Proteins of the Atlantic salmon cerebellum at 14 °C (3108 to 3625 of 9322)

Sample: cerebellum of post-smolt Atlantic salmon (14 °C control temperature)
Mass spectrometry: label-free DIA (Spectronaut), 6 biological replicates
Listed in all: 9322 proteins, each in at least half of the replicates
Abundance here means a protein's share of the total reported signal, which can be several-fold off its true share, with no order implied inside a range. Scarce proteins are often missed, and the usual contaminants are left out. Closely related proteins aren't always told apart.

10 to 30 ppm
6PGL (6-phosphogluconolactonase); aacs (Acetoacetyl-CoA synthetase); aadat (Kynurenine/alpha-aminoadipate aminotransferase, mitochondrial); AKTS1 (Proline-rich AKT1 substrate 1); aldh16a1 (Aldehyde dehydrogenase family 16 member A1); alg11 (GDP-Man:Man(3)GlcNAc(2)-PP-Dol alpha-1,2-mannosyltransferase); AMPL (Cytosol aminopeptidase); AMPM1 (Methionine aminopeptidase); ANXA4 (Annexin); apoo (MICOS complex subunit); AR2BP (ADP-ribosylation factor-like protein 2-binding protein); ARD1H (N-terminal amino-acid N(alpha)-acetyltransferase NatA); asmtl (N-acetylserotonin O-methyltransferase-like protein isoform X1); ASNS (Asparagine synthetase [glutamine-hydrolyzing]); bco2b (Beta-carotene oxygenase 2b); CA163 (Hcp beta-lactamase-like protein C1orf163 homolog); camlg (Calcium signal-modulating cyclophilin ligand); cd226 (CD226 antigen isoform X1); CD99 (CD99 antigen); cg057 (CG057 protein isoform X1).
CHCH6 (Coiled-coil-helix-coiled-coil-helix domain-containing protein 6); ciapin1-A (Anamorsin-A); ciapin1-B (Anamorsin-B); CLIC4 (Chloride intracellular channel protein); clstn1 (Calsyntenin-1 isoform X1); cmbl (Carboxymethylenebutenolidase homolog); cnpy3 (Canopy homolog 3 isoform X1); COQ9 (Ubiquinone biosynthesis protein); CPSF3 (Cleavage and polyadenylation specificity factor subunit 3); CSGA (C-factor); CTBL1 (Beta-catenin-like protein 1); ctsw (Cathepsin W isoform X2); DLRB2 (Dynein light chain roadblock); dmxl1 (DmX-like protein 1 isoform X1); DNJB6 (DnaJ homolog subfamily B member 6); drap1 (Dr1-associated corepressor isoform X1); DTYMK (dTMP kinase); ech1 (Delta(3,5)-Delta(2,4)-dienoyl-CoA isomerase, mitochondrial); eef1e1 (Eukaryotic translation elongation factor 1 epsilon-1); EI2BB (Translation initiation factor eIF-2B subunit beta).
EIF1B (Eukaryotic translation initiation factor 1); eif2b1 (Translation initiation factor eIF-2B subunit alpha); EIF3J (Eukaryotic translation initiation factor 3 subunit J); elavl2 (ELAV-like protein); epb41 (Protein 4.1 isoform X1); f8a1 (Factor 8-associated gene a); fam151b (Protein FAM151B isoform X1); fam192a (Protein FAM192A isoform X1); fam210a (Protein FAM210A); fgf12 (Fibroblast growth factor); FRIH (Ferritin); gdap1 (Ganglioside-induced differentiation-associated protein 1 isoform X1); GDIR (Rho GDP-dissociation inhibitor 1); get4 (Golgi to ER traffic protein 4 homolog); gfm1 (Elongation factor G, mitochondrial); gmpaa (Mannose-1-phosphate guanyltransferase alpha-A isoform X1); GOSR2 (Golgi SNAP receptor complex member 2); gss (Glutathione synthetase); hectd3 (E3 ubiquitin-protein ligase HECTD3 isoform X1); hexb (Beta-hexosaminidase).
hoga1 (4-hydroxy-2-oxoglutarate aldolase, mitochondrial); homer3 (Homer protein homolog 3 isoform X1); IF2A (Eukaryotic translation initiation factor 2 subunit 1); IF2B (Eukaryotic translation initiation factor 2 subunit 2); ima5 (Importin subunit alpha); ISCA2 (Iron-sulfur cluster assembly 2 homolog, mitochondrial); katnal1 (Katanin p60 ATPase-containing subunit A1); kdm4a ([histone H3]-trimethyl-L-lysine(9) demethylase); kiaa1468 (LisH domain and HEAT repeat-containing protein KIAA1468 homolog isoform X1); klhl29 (Kelch-like protein 29 isoform X1); LCMT1 (Leucine carboxyl methyltransferase 1); LOC100196534 (N-chimaerin isoform X1); LOC100196681 (Far upstream element-binding protein 3 isoform X1); LOC100380688 (Calcium-dependent secretion activator 1 isoform X1); LOC100380696 (Fibronectin); LOC100380722 (Exocyst complex component 2); LOC100380755 (Astrotactin-1 isoform X1); LOC106560288 (Plasminogen activator inhibitor 1 RNA-binding protein-like isoform X1); LOC106560671 (Lissencephaly-1 homolog); LOC106560836 (Leucine-rich repeat-containing protein 16B-like).
LOC106560878 (Protein transport protein Sec31A-like); LOC106561018 (Cytosolic 5'-nucleotidase 1A-like); LOC106561104 (Contactin-associated protein-like 4); LOC106561425 (Early endosome antigen 1-like isoform X1); LOC106561621 (Spermatid perinuclear RNA-binding protein); LOC106562280 (Protein transport protein Sec31A-like isoform X1); LOC106562436 (Unconventional myosin-Va-like); LOC106562477 (Unconventional myosin-Va-like isoform X1); LOC106562540 (Myelin expression factor 2-like isoform X1); LOC106563207 (Guanine nucleotide-binding protein G(Z) subunit alpha); LOC106563219 (Serine/threonine-protein phosphatase 2A 55 kDa regulatory subunit B); LOC106563398 (Protein PBDC1-like); LOC106563438 (WD repeat-containing protein 44); LOC106563475 (EH domain-containing protein 1-like); LOC106563875 (Protocadherin-16-like); LOC106564027 (Netrin receptor UNC5); LOC106564343 (protein-serine/threonine phosphatase); LOC106564470 (Gamma-adducin-like); LOC106564746 (Aminopeptidase); LOC106564807 (Inactive tyrosine-protein kinase 7-like).
LOC106564869 (non-specific serine/threonine protein kinase); LOC106564899 (Nascent polypeptide-associated complex subunit alpha, muscle-specific form-like); LOC106564950 (CDGSH iron-sulfur domain-containing protein 3, mitochondrial-like); LOC106564954 (SWI/SNF-related matrix-associated actin-dependent regulator of chromatin subfamily E member 1-like isoform X1); LOC106565009 (Calpain-2 catalytic subunit-like); LOC106565061 (Dystroglycan 1); LOC106565113 (Retinoblastoma-binding protein 5 isoform X1); LOC106565228 (Intermediate filament protein ON3-like); LOC106565257 (Plexin-B1-like isoform X1); LOC106565326 (Prolargin-like isoform X1); LOC106565422 (Guanine nucleotide exchange factor MSS4-like); LOC106565565 (Collagen alpha-1(VII) chain-like isoform X1); LOC106565669 (Guanine nucleotide-binding protein G(K) subunit alpha-like); LOC106565749 (Inositol 1,4,5-trisphosphate receptor); LOC106565886 (Heterochromatin protein 1-binding protein 3-like); LOC106565914 (Voltage-gated potassium channel subunit beta-1); LOC106566032 (60S acidic ribosomal protein P2); LOC106566109 (Tubulin beta chain); LOC106566295 (Breakpoint cluster region protein-like isoform X1); LOC106566329 (Synaptophysin-like).
LOC106566384 (Guanine nucleotide-binding protein G(K) subunit alpha-like); LOC106566649 (Solute carrier family 12 member 5-like isoform X1); LOC106566795 (Oxysterol-binding protein); LOC106566799 (propionate--CoA ligase); LOC106566958 (Protein RER1); LOC106567000 (Disco-interacting protein 2 homolog B-A isoform X1); LOC106567107 (V-type proton ATPase subunit S1-like); LOC106567121 (Neurofilament heavy polypeptide-like isoform X1); LOC106567155 (Membrane cofactor protein-like isoform X1); LOC106567177 (Coenzyme Q-binding protein COQ10 homolog A, mitochondrial-like isoform X1); LOC106567504 (Gamma-aminobutyric acid receptor subunit gamma-2 isoform X1); LOC106567509 (SH3 and PX domain-containing protein 2B-like isoform X1); LOC106567773 (Zinc finger MYM-type protein 3-like); LOC106567775 (Immunoglobulin-binding protein 1-like isoform X1); LOC106567838 (Rho GTPase-activating protein 35-like isoform X1); LOC106567868 (Connector enhancer of kinase suppressor of ras 2-like isoform X1); LOC106567890 (Kidney mitochondrial carrier protein 1-like isoform X1); LOC106567941 (Uncharacterized protein isoform X1); LOC106567968 (aminoacyl-tRNA hydrolase); LOC106568018 (Ras-related protein Rab-24-like).
LOC106568351 (Protein prune homolog 2-like isoform X1); LOC106568363 (Short-chain specific acyl-CoA dehydrogenase, mitochondrial-like); LOC106568399 (Integrin alpha-2-like); LOC106568459 (UV excision repair protein RAD23); LOC106568636 (Mammalian ependymin-related protein 1-like); LOC106568747 (phosphatidylinositol-4,5-bisphosphate 3-kinase); LOC106568818 (Noelin-like isoform X1); LOC106568849 (28S ribosomal protein S2, mitochondrial-like); LOC106568865 (UBX domain-containing protein 7-like); LOC106568933 (choline-phosphate cytidylyltransferase); LOC106569196 (Hypoxanthine-guanine phosphoribosyltransferase-like isoform X2); LOC106569526 (Protein unc-13 homolog A-like isoform X1); LOC106569653 (Receptor-type tyrosine-protein phosphatase F-like); LOC106569847 (Kynurenine--oxoglutarate transaminase 1-like isoform X1); LOC106569905 (Ubiquitin carboxyl-terminal hydrolase); LOC106569907 (Protein prune homolog isoform X1); LOC106569924 (Metastasis suppressor protein 1-like isoform X1); LOC106570075 (dolichyl-diphosphooligosaccharide--protein glycotransferase); LOC106570091 (Secretory carrier-associated membrane protein); LOC106570440 (Engulfment and cell motility protein 1-like isoform X1).
LOC106570670 (Phosphatidylinositide phosphatase SAC1-B); LOC106570703 (KH domain-containing, RNA-binding, signal transduction-associated protein 1-like isoform X1); LOC106570721 (Histone-binding protein RBBP4-like); LOC106571480 (WD repeat-containing protein 26 isoform X1); LOC106571749 (Kelch-like protein 29 isoform X1); LOC106571892 (FYVE, RhoGEF and PH domain-containing protein 3-like isoform X1); LOC106571901 (Nuclear pore membrane glycoprotein 210-like); LOC106571955 (Kinesin heavy chain isoform 5A-like isoform X1); LOC106572175 (Mitochondrial carrier homolog 1-like); LOC106572271 (cAMP-dependent protein kinase type II-beta regulatory subunit-like isoform X1); LOC106572530 (Diacylglycerol kinase); LOC106572718 (Voltage-dependent L-type calcium channel subunit beta-1-like); LOC106572839 (Pyridoxal phosphate homeostasis protein); LOC106573003 (Constitutive coactivator of PPAR-gamma-like protein 2 isoform X1); LOC106573007 (3-beta-hydroxysteroid-Delta(8), Delta(7)-isomerase-like); LOC106573065 (Rab GDP dissociation inhibitor); LOC106573240 (RBR-type E3 ubiquitin transferase); LOC106573328 (Protein TSSC1-like isoform X1); LOC106573827 (Myeloid-derived growth factor-like); LOC106574229 (Plakophilin-4-like isoform X1).
LOC106574279 (Double-stranded RNA-specific editase 1-like isoform X1); LOC106574295 (Basic leucine zipper and W2 domain-containing protein 1-A-like); LOC106574392 (Ladderlectin-like); LOC106574481 (Guanine nucleotide-binding protein subunit gamma); LOC106574482 (Interferon-induced protein 44-like); LOC106574731 (Protein SON-like isoform X1); LOC106575109 (Myosin-10-like); LOC106575446 (Cohesin subunit SA); LOC106575554 (Calcium-binding protein 39-like); LOC106575709 (Bifunctional purine biosynthesis protein ATIC); LOC106575763 (Arf-GAP with GTPase, ANK repeat and PH domain-containing protein 1); LOC106575807 (Voltage-dependent L-type calcium channel subunit beta-4-like); LOC106575990 (L-serine ammonia-lyase); LOC106576024 (Regulator of nonsense transcripts 2-like isoform X1); LOC106576158 (Sulfotransferase); LOC106576424 (Myotrophin); LOC106576598 (Plexin-B2-like); LOC106576856 (Protein O-GlcNAcase-like isoform X1); LOC106576940 (PDZ domain-containing protein 8-like); LOC106577009 (Phosphatidylinositol 3,4,5-trisphosphate 3-phosphatase and dual-specificity protein phosphatase PTEN).
LOC106577069 (Phytanoyl-CoA hydroxylase-interacting protein-like isoform X1); LOC106577117 (PrdX deacylase domain-containing protein 1); LOC106577248 (Zinc finger protein 883-like); LOC106577431 (Short/branched chain specific acyl-CoA dehydrogenase, mitochondrial-like); LOC106577824 (Prostaglandin reductase 1); LOC106577857 (RNA-binding protein 4-like isoform X1); LOC106577952 (Astrocytic phosphoprotein PEA-15); LOC106578021 (Purine nucleoside phosphorylase); LOC106578049 (Ras-related protein Rab-39B-like); LOC106578301 (Liprin-alpha-3-like isoform X1); LOC106578451 (choline-phosphate cytidylyltransferase); LOC106578653 (Striatin-like); LOC106578801 (Calpain-2 catalytic subunit-like); LOC106578866 (Forkhead box protein K2-like); LOC106578933 (Protein phosphatase 1B-like isoform X1); LOC106579004 (Stress-activated protein kinase JNK); LOC106579022 (RNA-binding protein with serine-rich domain 1-like); LOC106579449 (GRAM domain-containing protein 1C-like); LOC106579535 (Armadillo repeat-containing protein 1); LOC106579584 (Aspartyl/asparaginyl beta-hydroxylase-like isoform X1).
LOC106579597 (5'-AMP-activated protein kinase subunit gamma-1-like isoform X1); LOC106579638 (Guanine nucleotide-binding protein G(Olf) subunit alpha-like isoform X1); LOC106579864 (Leucine-rich repeat LGI family member 3-like); LOC106579970 (Nascent polypeptide-associated complex subunit alpha, muscle-specific form-like); LOC106580086 (Guanine nucleotide-binding protein G(Q) subunit alpha-like); LOC106580325 (Interleukin enhancer-binding factor 2 homolog); LOC106580333 (Oxysterol-binding protein); LOC106580353 (MOB kinase activator 1A); LOC106580372 (Rabphilin-3A-like); LOC106580464 (Serine/threonine-protein phosphatase PGAM5, mitochondrial-like); LOC106580576 (U6 snRNA-associated Sm-like protein LSm1); LOC106580754 (Aggrecan core protein-like isoform X1); LOC106580781 (Polymerase delta-interacting protein 2-like isoform X1); LOC106580789 (Phosphatidylinositol transfer protein alpha isoform-like); LOC106581139 (52 kDa repressor of the inhibitor of the protein kinase-like); LOC106581262 (Protein EVI2B-like); LOC106581314 (Phenylalanine--tRNA ligase beta subunit); LOC106581384 (Stromal interaction molecule 1-like isoform X1); LOC106581673 (COP9 signalosome complex subunit 8); LOC106581829 (Pre-mRNA-processing factor 40 homolog A-like isoform X1).
LOC106581832 (Uridine 5'-monophosphate synthase); LOC106581836 (ubiquitinyl hydrolase 1); LOC106581949 (ubiquitinyl hydrolase 1); LOC106581983 (Cytoplasmic protein); LOC106581996 (Type I inositol 3,4-bisphosphate 4-phosphatase-like); LOC106582184 (Thrombospondin type-1 domain-containing protein 7A-like isoform X1); LOC106582264 (Phosphodiesterase); LOC106582358 (CLIP-associating protein 1-like isoform X1); LOC106582372 (Phosphoinositide phospholipase C); LOC106582647 (Ubiquinol-cytochrome-c reductase complex assembly factor 1); LOC106582665 (Dynactin subunit 2 isoform X1); LOC106582942 (Synaptoporin-like); LOC106583081 (Striatin-interacting protein 1 homolog isoform X1); LOC106583082 (Adenosylhomocysteinase); LOC106583132 (DnaJ homolog subfamily C member 11-like); LOC106583188 (ubiquitinyl hydrolase 1); LOC106583206 (Ras-related protein Rab-7a-like isoform X1); LOC106583224 (GTP-binding protein Rheb); LOC106583241 (Complement C1q-like protein 4); LOC106583276 (SAP domain-containing ribonucleoprotein-like isoform X1).
LOC106583412 (protein-tyrosine-phosphatase); LOC106583697 (Cytochrome c oxidase assembly protein COX14 homolog isoform X1); LOC106583746 (Dedicator of cytokinesis protein 3-like isoform X1); LOC106583926 (Transmembrane protein 11, mitochondrial-like); LOC106584027 (Ubiquinone biosynthesis O-methyltransferase, mitochondrial); LOC106584035 (Tyrosine-protein phosphatase auxilin isoform X1); LOC106584323 (Calreticulin); LOC106584429 (E3 SUMO-protein ligase PIAS4-like); LOC106585027 (Ras-related protein Rab-3); LOC106585040 (Synaptic vesicle glycoprotein 2C-like); LOC106585104 (U4/U6.U5 small nuclear ribonucleoprotein 27 kDa protein); LOC106585293 (Vacuolar protein sorting-associated protein 33A-like); LOC106585590 (Long-chain-fatty-acid--CoA ligase); LOC106585818 (COMM domain-containing protein 1); LOC106586002 (Anion exchange protein); LOC106586004 (Electrogenic sodium bicarbonate cotransporter 1-like isoform X1); LOC106586106 (ERO1-like protein beta isoform X1); LOC106586164 (Striatin-like isoform X1); LOC106586310 (Rab3 GTPase-activating protein catalytic subunit); LOC106586892 (Syntaxin-binding protein 5-like isoform X2).
LOC106587268 (B-cadherin-like); LOC106587417 (protein kinase C); LOC106587815 (LysM and putative peptidoglycan-binding domain-containing protein 2-like); LOC106587883 (LRP chaperone MESD); LOC106588336 (Vacuolar protein sorting-associated protein 45-like); LOC106588454 (Adaptin ear-binding coat-associated protein 1-like); LOC106589205 (Delphilin-like); LOC106589298 (Vesicle-fusing ATPase); LOC106589449 (ADP-ribosylation factor-binding protein GGA1-like); LOC106589467 (Tripartite motif-containing protein 65-like); LOC106589570 (TOM1-like protein 2 isoform X1); LOC106589688 (Adenylosuccinate synthetase); LOC106589831 (Serine protease HTRA2, mitochondrial-like isoform X1); LOC106589925 (poly(ADP-ribose) glycohydrolase); LOC106590186 (DnaJ homolog subfamily C member 13-like isoform X1); LOC106590188 (Leucine zipper transcription factor-like protein 1); LOC106590300 (ATP-dependent zinc metalloprotease YME1L1-like isoform X1); LOC106590456 (Disco-interacting protein 2 homolog C-like); LOC106590485 (Acyl-coenzyme A thioesterase 9, mitochondrial-like isoform X1); LOC106590835 (GTP-binding protein 1-like).
LOC106591060 (Ankyrin-2-like); LOC106591320 (epsin-2-like); LOC106591349 (Tensin-like isoform X1); LOC106591689 (4-aminobutyrate aminotransferase, mitochondrial-like); LOC106591976 (Nuclear pore complex protein Nup50-like); LOC106592236 (RNA-binding protein 12B-A-like); LOC106592370 (Polypyrimidine tract-binding protein 3-like); LOC106592451 (Cytoplasmic dynein 1 intermediate chain 1-like isoform X1); LOC106592621 (Calcium-regulated heat stable protein 1-like); LOC106592944 (Beta-2-microglobulin); LOC106593449 (Delphilin-like); LOC106593735 (protein-tyrosine-phosphatase); LOC106593922 (2-hydroxyacid dehydrogenase SE_1879); LOC106594880 (Potassium voltage-gated channel subfamily A member 2-like); LOC106595255 (Noelin-2-like); LOC106595673 (Complement factor H-like); LOC106596444 (Adenylate kinase isoenzyme 1-like); LOC106596990 (ubiquitinyl hydrolase 1); LOC106597238 (Huntingtin-like); LOC106597499 (Endoplasmic reticulum resident protein 44-like).
LOC106598065 (Abl interactor 1-like); LOC106598452 (Phosphodiesterase); LOC106599146 (ATP-binding cassette sub-family D member 3-like); LOC106599247 (3-dehydrosphinganine reductase); LOC106599269 (tRNA selenocysteine-associated protein 1); LOC106599449 (ubiquitinyl hydrolase 1); LOC106599485 (WD repeat-containing protein 37 isoform X1); LOC106599624 (1-phosphatidylinositol 4,5-bisphosphate phosphodiesterase); LOC106600054 (Glutamate decarboxylase 1-like isoform X1); LOC106600503 (Protein kinase C); LOC106600666 (Serine/arginine repetitive matrix protein 2-like); LOC106600685 (Transmembrane protein 11, mitochondrial isoform X1); LOC106600941 (Serine/threonine-protein kinase BRSK2-like isoform X1); LOC106601254 (Protein TANC2-like isoform X1); LOC106601269 (Proteasome activator complex subunit 3-like); LOC106601338 (Thioredoxin, mitochondrial-like isoform X1); LOC106601353 (Choline transporter-like protein); LOC106601690 (GTP-binding protein 1-like isoform X1); LOC106601742 (Ribonucloprotein); LOC106601752 (G-protein coupled receptor family C group 5 member B-like).
LOC106601804 (ADP-ribosylation factor-binding protein GGA3-like); LOC106601946 (Claudin); LOC106602305 (PC4 and SFRS1-interacting protein-like); LOC106602333 (Hemogen-like); LOC106602337 (protein-histidine N-methyltransferase); LOC106602437 (Oocyte zinc finger protein XlCOF29-like); LOC106602595 (Bifunctional UDP-N-acetylglucosamine 2-epimerase/N-acetylmannosamine kinase-like isoform X1); LOC106602919 (Putative monooxygenase p33MONOX); LOC106602974 (Ras-related protein Rab-1B-like); LOC106603001 (RNA transcription, translation and transport factor protein); LOC106603165 (Cofilin-2-like isoform X2); LOC106603382 (Neuroligin-3-like isoform X1); LOC106603481 (Zinc finger protein 346-like isoform X1); LOC106603518 (Clathrin heavy chain); LOC106603716 (Cullin-5-like isoform X1); LOC106603897 (Ribonucloprotein); LOC106604138 (THO complex subunit 3-like); LOC106604153 (neuroblast differentiation-associated protein AHNAK-like); LOC106604193 (Ras GTPase-activating protein-binding protein 1-like); LOC106604381 (Neutral alpha-glucosidase AB-like isoform X1).
LOC106604623 (Signal recognition particle subunit SRP72); LOC106604709 (Atlastin-3-like); LOC106604792 (Protocadherin alpha-C2-like); LOC106604959 (Fragile X mental retardation protein 1 homolog B-like isoform X1); LOC106605281 (Ras/Rap GTPase-activating protein SynGAP-like isoform X1); LOC106605451 (Transcriptional repressor p66-beta-like isoform X1); LOC106605475 (Protein DEK-like isoform X1); LOC106605558 (Platelet-activating factor acetylhydrolase IB subunit gamma-like isoform X1); LOC106605594 (Zinc finger protein 628-like); LOC106605689 (Apolipoprotein Eb-like); LOC106605745 (Myosin-10-like); LOC106605920 (Complement C4-like); LOC106605923 (40S ribosomal protein S27); LOC106606097 (RNA-binding protein cabeza-like); LOC106606250 (39S ribosomal protein L12, mitochondrial-like isoform X1); LOC106606272 (Oxidoreductase GLYR1 isoform X2); LOC106606337 (Neuronal-specific septin-3-like); LOC106606371 (EGF-like domain-containing protein); LOC106606719 (Protein kinase C alpha type-like); LOC106607030 (Thioredoxin, mitochondrial-like isoform X1).
LOC106607051 (GTPase IMAP family member 7-like isoform X1); LOC106607096 (WW domain-binding protein 11-like); LOC106607159 (Cold shock domain-containing protein C2-like); LOC106607164 (Ran GTPase-activating protein 1-like isoform X1); LOC106607292 (Ras-related protein Rab-5C-like isoform X1); LOC106607316 (Tubulin gamma chain); LOC106607733 (Laminin subunit alpha-4-like); LOC106607815 (Probable N-acetyltransferase CML1 isoform X1); LOC106607865 (Delta(14)-sterol reductase LBR); LOC106607995 (Metabotropic glutamate receptor 1-like isoform X1); LOC106608035 (Protein EFR3 homolog B isoform X1); LOC106608118 (non-specific serine/threonine protein kinase); LOC106608122 (Protein FAM49A-like isoform X1); LOC106608142 (Anaphase-promoting complex subunit 1-like isoform X1); LOC106608268 (Zinc finger FYVE domain-containing protein 1-like); LOC106608429 (Tripartite motif-containing protein 2-like); LOC106608653 (Coronin); LOC106608718 (Neuroligin-2-like isoform X1); LOC106608729 (Fragile X mental retardation syndrome-related protein 1-like isoform X1); LOC106609075 (Leucine-rich repeat LGI family member 2-like).
LOC106609279 (Calcium/calmodulin-dependent protein kinase type 1D-like); LOC106609412 (NADH-cytochrome b5 reductase); LOC106609628 (Protein piccolo-like); LOC106609634 (IQ motif and SEC7 domain-containing protein 3-like isoform X1); LOC106609735 (Membrane-associated progesterone receptor component 1-like); LOC106609801 (YEATS domain-containing protein 4); LOC106609848 (Cullin-associated NEDD8-dissociated protein 1-like); LOC106609967 (Ribosomal protein S6 kinase); LOC106610245 (Ovochymase-2-like isoform X1); LOC106610489 (Catenin delta-1-like); LOC106610502 (Collagen alpha-1(I) chain-like); LOC106610596 (Bifunctional glutamate/proline--tRNA ligase-like); LOC106610675 (Heterogeneous nuclear ribonucleoprotein R-like isoform X1); LOC106610975 (Protein phosphatase 1A-like isoform X1); LOC106611228 (Sorting nexin); LOC106611318 (Syntaxin-binding protein 5-like isoform X1); LOC106611414 (Acetylserotonin O-methyltransferase-like); LOC106611764 (Cationic amino acid transporter 3-like); LOC106611852 (Protocadherin gamma-A11-like); LOC106612091 (Tetratricopeptide repeat protein 9C-like).
LOC106612133 (Heterogeneous nuclear ribonucleoprotein H-like isoform X1); LOC106612153 (60S ribosomal protein L26); LOC106612325 (DNA helicase); LOC106612413 (Sodium/potassium-transporting ATPase subunit beta); LOC106612448 (Cullin-3-like isoform X1); LOC106612492 (Tetratricopeptide repeat protein 9B-like); LOC106612606 (Serine/arginine-rich splicing factor 7-like isoform X2); LOC106612879 (Methylosome subunit pICln); LOC106612933 (Replication protein A subunit); LOC106613533 (Galectin-3-binding protein A-like); LOC106613631 (Ras-related protein Rab-3); LOC106613681 (Calcium homeostasis endoplasmic reticulum protein-like isoform X1); LOC106613766 (Elongation factor 2-like isoform X2); LOC106613767 (BTB/POZ domain-containing protein 2-like isoform X1); LOC106613859 (vesicle-fusing ATPase); lss (Terpene cyclase/mutase family member); macrod2 (O-acetyl-ADP-ribose deacetylase MACROD2 isoform X1); MCM5 (DNA replication licensing factor MCM5); METK1 (S-adenosylmethionine synthase); mkrn2 (RING-type E3 ubiquitin transferase).
mlf2 (Myeloid leukemia factor 2 isoform X1); mrpl17 (39S ribosomal protein L17, mitochondrial); mthfsd (Methenyltetrahydrofolate synthase domain-containing protein); MVP (Major vault protein); napa (Alpha-soluble NSF attachment protein isoform X1); ncbp1 (Nuclear cap-binding protein subunit 1); ncbp2 (Nuclear cap-binding protein subunit 2); ncs1 (Neuronal calcium sensor 1 isoform X1); NDF1 (Neurogenic differentiation factor); neto2 (Neuropilin and tolloid-like protein 2); NFU1 (NFU1 iron-sulfur cluster scaffold homolog, mitochondrial); NO29 (Nucleoplasmin-like protein NO29); NOL5A (Nucleolar protein 5A); NTF2 (Nuclear transport factor 2); optn (Optineurin); pald1 (Paladin); parp1 (Poly [ADP-ribose] polymerase); parp4 (Poly [ADP-ribose] polymerase); pdcl (Phosducin-like protein isoform X1); PFD6 (Prefoldin subunit 6).
PGRC1 (Membrane-associated progesterone receptor component 1); PHKG2 (phosphorylase kinase); PM14 (Pre-mRNA branch site protein p14); pnpt1 (polyribonucleotide nucleotidyltransferase); PPME1 (Protein phosphatase methylesterase 1); PPOX (Protoporphyrinogen oxidase); PRP4 (U4/U6 small nuclear ribonucleoprotein Prp4); PSA2 (Proteasome subunit alpha type); psmd5 (26S proteasome non-ATPase regulatory subunit 5); ptprz1 (protein-tyrosine-phosphatase); pum1 (Pumilio homolog 1 isoform X1); QOR (Quinone oxidoreductase); rab1a (Ras-related protein Rab-1A isoform X1); RAB3B (Ras-related protein Rab-3); RANG (Ran-specific GTPase-activating protein); rfa1 (Replication protein A subunit); rhot2 (Mitochondrial Rho GTPase); RL24 (60S ribosomal protein L24); RL3 (60S ribosomal protein L3); RM46 (39S ribosomal protein L46, mitochondrial).
rpa2 (Replication protein A 32 kDa subunit); RPAB2 (DNA-directed RNA polymerases I, II, and III subunit RPABC2); RPAB3 (DNA-directed RNA polymerases I, II, and III subunit RPABC3); RPAB5 (DNA-directed RNA polymerases I, II, and III subunit RPABC5); RPB2 (DNA-directed RNA polymerase subunit beta); RPE (Ribulose-phosphate 3-epimerase); rpl35 (60S ribosomal protein L35); rps10 (40S ribosomal protein S10); rps13 (40S ribosomal protein S13); RS17 (40S ribosomal protein S17); RS26 (40S ribosomal protein S26); RWDD1 (RWD domain-containing protein 1); SC61B (Protein transport protein Sec61 subunit beta); sec13 (Protein SEC13 homolog isoform X1); slc27a4 (Long-chain fatty acid transport protein 4); SLIRP (SRA stem-loop-interacting RNA-binding protein, mitochondrial); SNX3 (Sorting nexin-3); SPT4H (Transcription elongation factor SPT4); srgap3 (SLIT-ROBO Rho GTPase-activating protein 3 isoform X1); SYFA (phenylalanine--tRNA ligase).
tecr (very-long-chain enoyl-CoA reductase); thrap3 (Thyroid hormone receptor-associated protein 3 isoform X1); tjp1 (Tight junction protein ZO-1 isoform X1); tmed8 (Protein TMED8); TPPC2 (Trafficking protein particle complex subunit 2); trpc4ap (Short transient receptor potential channel 4-associated protein); txnrd2 (thioredoxin-disulfide reductase); UBL5 (Ubiquitin-like protein 5); ULA1 (NEDD8-activating enzyme E1 regulatory subunit); unc45a (Protein unc-45 homolog A); UPP1 (Uridine phosphorylase); usp11 (ubiquitinyl hydrolase 1); vcpip1 (ubiquitinyl hydrolase 1); wdr17 (WD repeat-containing protein 17 isoform X1); wdr70 (WD repeat-containing protein 70); xylb (Xylulose kinase); YIPF3 (Protein YIPF3); ylpm1 (YLP motif-containing protein 1).